**C24D10.6 CHCH domain-containing protein, Caenorhabditis elegans**

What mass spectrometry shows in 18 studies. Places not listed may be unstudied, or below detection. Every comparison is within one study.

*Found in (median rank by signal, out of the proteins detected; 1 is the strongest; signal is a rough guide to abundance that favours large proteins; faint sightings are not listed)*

  L4 larva | rank 1500 of 6000 (1 study)
  whole body | rank 1600 of 5200 (6 studies, 740 to 2100)
  young adult | rank 1800 of 5200 (2 studies, 1100 to 2400)
  intestine | rank 1200 of 1800 (1 study)
  whole animal | rank 2200 of 5500 (2 studies, 1800 to 2600)
  whole organism | rank 1900 of 3800 (5 studies, 930 to 2200)
  gonad | rank 1600 of 2500 (1 study)

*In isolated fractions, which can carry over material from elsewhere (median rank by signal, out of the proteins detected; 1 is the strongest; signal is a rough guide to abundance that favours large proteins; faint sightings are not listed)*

  L4 larva, mitochondria | rank 1700 of 5900 (1 study)

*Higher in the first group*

  L3 larvae (exiting dauer) vs dauer larvae — whole daf-2(e1370) mutant Caenorhabditis elegans larvae — quantified only in L3 larva (n=3)

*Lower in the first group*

  200 µg/mL silica nanoparticles vs water mock control — whole 4-day-old adult Caenorhabditis elegans EG1285 unc-47p::GFP GABAergic reporter worms — 1.6x (n=6)

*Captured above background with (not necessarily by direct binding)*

  UV-crosslinked vs non-crosslinked oligo(dT) capture, wild type — oligo(dT) pull-downs from young adult wild-type Caenorhabditis elegans worms — quantified only in WT crosslinked (n=2)
  UV-crosslinked vs non-crosslinked oligo(dT) capture, vhl-1(ok161) mutant — oligo(dT) pull-downs from young adult vhl-1(ok161) mutant Caenorhabditis elegans worms — quantified only in vhl-1 crosslinked (n=2)

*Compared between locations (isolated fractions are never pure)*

  gonad vs intestine, single-worm tissue — Caenorhabditis elegans — 3.2x higher (n=6)